Title: Myl2 (Myosin regulatory light chain 2, ventricular/cardiac muscle isoform) in Rattus norvegicus

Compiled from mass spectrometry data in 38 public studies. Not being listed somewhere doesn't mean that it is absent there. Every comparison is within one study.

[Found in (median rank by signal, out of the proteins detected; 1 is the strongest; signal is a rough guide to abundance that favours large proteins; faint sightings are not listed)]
- atrial cardiomyocytes [#6 of 4400 (1 study)]
- heart ventricle [#6 of 2100 (1 study)]
- heart [#8 of 2100 (14 studies, middle half 5 to 12)]
- heart left ventricle [#19 of 3300 (5 studies, 4 to 69)]
- muscle [#24 of 1400 (1 study)]
- primitive heart tube [#71 of 7100 (1 study)]
- right ventricle [#63 of 3200 (2 studies, 10 to 120)]
- cardiomyocytes [#85 of 3000 (3 studies, 25 to 87)]
- skeletal muscle [#97 of 2600 (2 studies, 51 to 140)]
- cardiomyocyte-neuron co-culture [#98 of 2500 (1 study)]
- gastrocnemius muscle [#40 of 400 (1 study)]
- plantaris muscle [#76 of 1100 (1 study)]
- left ventricle [#300 of 5400 (1 study)]
- tibialis anterior muscle [#130 of 640 (1 study)]
- cardiac fibroblasts [#520 of 2800 (1 study)]
- cochlea [#920 of 2000 (1 study)]
- right atrium [#2200 of 5700 (1 study)]
- kidney [#2500 of 5100 (2 studies, 1200 to 3800)]

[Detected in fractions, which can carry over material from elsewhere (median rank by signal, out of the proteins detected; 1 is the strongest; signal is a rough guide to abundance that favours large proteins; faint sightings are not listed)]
- right ventricle, mitochondria [#73 of 2500 (1 study)]
- cardiomyocytes, membranes and myofilaments [#90 of 1500 (1 study)]
- heart, mitochondria [#110 of 790 (1 study)]

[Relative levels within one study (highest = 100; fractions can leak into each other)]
- right ventricle 100, left ventricle 39, left atrium 1, right atrium 1
- heart 100, skeletal muscle 38, kidney 2, liver 1, down to testis 1
- skeletal muscle 100

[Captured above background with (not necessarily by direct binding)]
- biotinylated (+H2O2) vs non-activated (-H2O2) Cavβ2b-APEX2 pull-down — streptavidin pull-downs from adult rat cardiomyocytes expressing Cavβ2b-V5-APEX2, treated with biotin-phenol — 13× (n=3)

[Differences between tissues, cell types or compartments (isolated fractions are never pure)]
- cardiac fibroblasts vs cardiomyocytes — Rattus norvegicus — 6.6× lower (n=3)
- left atrium vs left ventricle — heart tissue of rats — 46× lower (n=3)
- skeletal muscle vs liver, both fresh frozen — Rattus norvegicus — 510× higher (n=4)
- right atrium vs right ventricle — heart tissue of rats — 110× lower (n=3)
- skeletal muscle vs heart — Rattus norvegicus — 2.2× lower (n=8, technical repeats)
- leg muscle vs kidney — Rattus norvegicus — quantified only in leg muscle (n=4)